Gtf3c3 General transcription factor IIIC, polypeptide 3 in Mus musculus [Q3TMP1]

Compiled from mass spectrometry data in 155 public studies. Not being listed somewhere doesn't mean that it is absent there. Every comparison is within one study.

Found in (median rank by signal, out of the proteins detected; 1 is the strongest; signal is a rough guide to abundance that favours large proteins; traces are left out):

* primary neurons | rank 1100 of 9200 (1 study)
* anterior presomitic mesoderm | rank 1800 of 7500 (1 study)
* somites | rank 1900 of 7500 (1 study)
* posterior presomitic mesoderm | rank 1900 of 7400 (1 study)
* astrocytes | rank 1800 of 6200 (1 study)
* head | rank 1800 of 5800 (1 study)
* spinal cord neural stem cells | rank 1800 of 5400 (1 study)
* neocortex | rank 2000 of 5100 (1 study)
* ML-1 cells | rank 2300 of 7000 (1 study)
* Th17 cells | rank 2200 of 6000 (1 study)
* KP-1 cells | rank 1700 of 3600 (1 study)
* B cells | rank 2400 of 6800 (2 studies, 1700 to 3000)
* forebrain | rank 2600 of 7600 (1 study)
* embryo | rank 2300 of 5700 (1 study)
* cancer-associated fibroblasts | rank 2200 of 5500 (1 study)
* blood progenitor cells | rank 2900 of 8300 (1 study)
* glomeruli | rank 3200 of 9700 (1 study)
* activated B cells | rank 2800 of 7800 (2 studies, 2700 to 3000)
* RAW264.7 cells | rank 1700 of 2800 (1 study)
* hepatoma cells | rank 3100 of 8600 (1 study)
* retina | rank 2300 of 4500 (3 studies, 1100 to 2800)
* lymph node T cells | rank 2900 of 7000 (1 study)
* spleen B cells | rank 2700 of 5900 (2 studies)
* retinal progenitor cells | rank 2400 of 4700 (1 study)
* T cells | rank 2700 of 6100 (1 study)
* Th2 cells | rank 3000 of 7200 (2 studies, 2400 to 3600)
* spinal cord stem cell cultures | rank 2500 of 4900 (1 study)
* CD8+ T cells | rank 3000 of 6900 (6 studies, 2800 to 4200)
* MIN6 cells | rank 3300 of 8300 (1 study)
* microglia | rank 3000 of 6300 (3 studies, 2900 to 3000)
* LLC cells | rank 2800 of 5500 (1 study)
* podocytes | rank 3200 of 7400 (1 study)
* glomerular endothelial cells | rank 2400 of 4000 (1 study)
* KPK cells | rank 2300 of 3700 (1 study)
* embryonic stem cells | rank 2700 of 5000 (10 studies, middle half 2300 to 2900)
* NSC-34 cells | rank 3100 of 6300 (1 study)
* embryonic cerebral cortex | rank 3000 of 6200 (2 studies, 2900 to 3100)
* kidney glomerulus | rank 3600 of 8800 (1 study)
* CD4+ T cells | rank 3300 of 7100 (5 studies, 2400 to 4500)
* embryonic fibroblasts | rank 3300 of 6800 (7 studies, 2400 to 5500)
* fibroblasts | rank 3200 of 6400 (2 studies, 2900 to 3400)
* thymus | rank 3600 of 8000 (1 study)
* IMG microglial cells | rank 3600 of 7700 (2 studies, 3400 to 3700)
* naive CD8+ T cells | rank 2800 of 4700 (2 studies, 2300 to 3300)
* hematopoietic progenitor cells | rank 3400 of 6600 (1 study)
* preMegE bone marrow progenitors | rank 2700 of 4200 (1 study)
* liver endothelial cells | rank 2700 of 4100 (1 study)
* cytotoxic T cells | rank 3400 of 6700 (4 studies, 2800 to 4100)
* marginal zone B cells | rank 3000 of 4900 (1 study)
* splenic marginal zone B cells | rank 3000 of 4900 (1 study)
* pancreatic islets | rank 3600 of 7200 (2 studies, 3500 to 3700)
* kidney medullary cells | rank 2800 of 4200 (1 study)
* preCFU-E bone marrow progenitors | rank 2900 of 4400 (1 study)
* B16 cells | rank 3300 of 5600 (1 study)
* N9 microglia | rank 3500 of 6300 (1 study)
* LM3 cells | rank 3400 of 5800 (1 study)
* kidney | rank 4000 of 8100 (4 studies, 3500 to 5100)
* mast cells | rank 3700 of 6600 (1 study)
* neural progenitor cells | rank 3600 of 6300 (1 study)
* gastruloids | rank 3200 of 5000 (1 study)
* MH22a cells | rank 3600 of 6300 (1 study)
* bone marrow-derived macrophages | rank 3900 of 7100 (2 studies, 3300 to 4400)
* NIH-3T3 cells | rank 3900 of 6800 (1 study)
* lung | rank 4200 of 7900 (5 studies, 2900 to 5300)
* mIMCD-3 cells | rank 3200 of 4700 (1 study)
* brain endothelial cells | rank 3800 of 6400 (2 studies)
* C2C12 cells | rank 4000 of 7200 (1 study)
* primary myoblasts | rank 3700 of 6000 (1 study)
* Ba/F3 cells | rank 3700 of 5700 (1 study)
* pluripotent stem cells | rank 4100 of 7000 (1 study)
* liver sinusoidal endothelial cells | rank 4000 of 6500 (1 study)
* intestinal epithelial cells | rank 4200 of 7300 (1 study)
* bone marrow | rank 3900 of 6200 (1 study)
* hepatocytes | rank 4200 of 7100 (2 studies, 3600 to 4800)
* BV-2 cells | rank 4200 of 7100 (2 studies, 4000 to 4400)
* bEnd.3 cells | rank 3800 of 5600 (1 study)
* thoracic aorta | rank 4500 of 7900 (1 study)
* preosteoclasts | rank 3800 of 5600 (1 study)
* cerebral cortex | rank 4700 of 8600 (1 study)
* large intestine | rank 4400 of 7300 (1 study)
* blood myeloid cells | rank 4000 of 6000 (1 study)
* cerebellum | rank 4300 of 6700 (2 studies, 4100 to 4400)
* peritoneal macrophages | rank 4300 of 6800 (1 study)
* testis | rank 5000 of 8900 (2 studies, 4300 to 5600)
* cortical neurons | rank 4200 of 6500 (4 studies, 3100 to 4800)
* pancreatic cancer cells | rank 4500 of 7100 (1 study)
* spleen | rank 4600 of 7500 (5 studies, 2400 to 5300)
* liver | rank 4600 of 7300 (13 studies, middle half 3700 to 5000)
* stomach | rank 4800 of 7700 (2 studies, 4600 to 5000)
* femur | rank 4300 of 6200 (1 study)
* hippocampus | rank 5000 of 7500 (4 studies, 4400 to 5300)
* brain | rank 5000 of 7500 (4 studies, 3100 to 5300)
* thalamus | rank 5600 of 8800 (1 study)
* gonadal white adipocytes | rank 5200 of 7600 (1 study)
* hippocampal neurons | rank 5500 of 8000 (1 study)

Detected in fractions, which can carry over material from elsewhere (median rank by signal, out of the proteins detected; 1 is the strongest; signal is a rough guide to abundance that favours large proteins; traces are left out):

* early differentiated embryonic stem cells, chromatin | rank 830 of 4200 (1 study)
* embryonic stem cells, chromatin | rank 900 of 4200 (3 studies, 740 to 1600)
* pluripotent stem cells, chromatin | rank 1100 of 5600 (1 study)
* brain, pericentric heterochromatin | rank 790 of 2800 (1 study)
* epiblast stem cells, chromatin | rank 960 of 4000 (1 study)
* embryonic stem cells, nuclear extract | rank 990 of 3800 (1 study)
* C2C12 cells, nucleus | rank 1200 of 5800 (1 study)
* embryonic stem cells, nucleus | rank 920 of 3100 (1 study)

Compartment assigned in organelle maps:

* nucleus | liver

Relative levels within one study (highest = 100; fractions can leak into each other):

* microglia 100, BV-2 cells 36, cultured microglia 21

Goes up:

* Ant2 knockout vs wild type, in CD8 T cells from spleen of mice: quantified only in Ant2 knockout (n=5)
* CYLD-deficient vs wild-type, day 4 of reprogramming, in mouse embryonic fibroblasts and early iPSC colonies during reprogramming with Yamanaka factors: 1.7-fold (n=3)

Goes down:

* 4 weeks vs 1 week of age, in brain of C57BL/6J mice: 1.7-fold (n=9)
* CHIR99021 only (PD0325901 withdrawn) for 3 days vs 2iL, in mouse E14Tg2a embryonic stem cells: 1.7-fold (n=3)
* 4 weeks vs 1 week of age, in kidney of C57BL/6J mice: 2.1-fold (n=10)
* beta-cell Vps41 knockout vs floxed control, in pancreatic islets of female mice: 1.5-fold (n=3)

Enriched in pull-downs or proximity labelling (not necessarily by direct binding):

* BirA*-LSD1 pull-down vs BirA*-NLS, before retinoic acid, in streptavidin pull-downs from mouse embryonic stem cells stably expressing BirA* fusion proteins: 6-fold (n=4)
* BirA*-LSD1 pull-down vs BirA*-NLS, retinoic acid for 24 h, in streptavidin pull-downs from mouse embryonic stem cells stably expressing BirA* fusion proteins: 5.8-fold (n=4)
* BirA*-LSD1 pull-down vs BirA*-NLS, retinoic acid for 66 h, in streptavidin pull-downs from mouse embryonic stem cells stably expressing BirA* fusion proteins: 7.8-fold (n=4)
* H3K9me3-targeted ProtA-Turbo vs IgG-targeted control, in Suv39h wild-type cells, in streptavidin pull-downs after antibody-targeted ProtA-Turbo biotinylation in mouse embryonic stem cells: 2.1-fold (n=2)
* H3K9me3-targeted ProtA-Turbo vs IgG-targeted control, in Suv39h1/2 double knockout cells, in streptavidin pull-downs after antibody-targeted ProtA-Turbo biotinylation in mouse embryonic stem cells: 2.2-fold (n=3)
* Flag-SUZ12-L pull-down vs untagged Suz12 knockout, in anti-FLAG pull-downs from nuclear extracts of mouse embryonic stem cells: quantified only in SUZ12-L rescue (n=3)
* GTF3C1 pull-down vs control pull-down, in anti-FLAG pull-downs from mouse embryonic stem cells: quantified only in GTF3C1 bait (n=3)
* PROX1 pull-down vs control IgG, in anti-PROX1 and control IgG chromatin pull-downs from crosslinked nuclear extracts of liver of adult C57BL/6N mice: quantified only in PROX1 (n=4)
* anti-α1 IP vs anti-Gria2/3 control IP, in immunoprecipitates from mouse olfactory bulb extract: 2.1-fold (n=4)

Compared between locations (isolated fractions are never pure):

* kidney vs brain, in Mus musculus: 1.3-fold higher (n=2)
* kidney vs liver, ZT4, in Mus musculus nuclear extract: 2.7-fold lower (n=3)

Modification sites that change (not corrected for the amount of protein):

* S363 phosphorylation (Q3TMP1): HBSS starvation (1 h) vs fed DMEM, in ULK1-re-expressing cells, in ULK1/ULK2 double knockout mouse embryonic fibroblasts: 1.9-fold higher (n=5)